**ACAA1 – Acetyl-CoA acyltransferase 1 in Equus caballus**

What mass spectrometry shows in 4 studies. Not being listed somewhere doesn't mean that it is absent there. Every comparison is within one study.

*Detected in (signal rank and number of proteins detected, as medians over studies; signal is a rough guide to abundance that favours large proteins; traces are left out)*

  left ventricle | #1400 of 3600 (2 studies, 1300 to 1500)
  right ventricle | #1700 of 4600 (1 study)
  myofibroblasts | #1400 of 3200 (1 study)
  left atrium | #1700 of 3800 (2 studies, 1600 to 1800)
  superficial digital flexor tendon | #2000 of 4600 (1 study)
  right atrium | #1800 of 3900 (2 studies, 1500 to 2100)
  common digital extensor tendon | #2500 of 3800 (1 study)
  deep digital flexor tendon | #2700 of 3900 (1 study)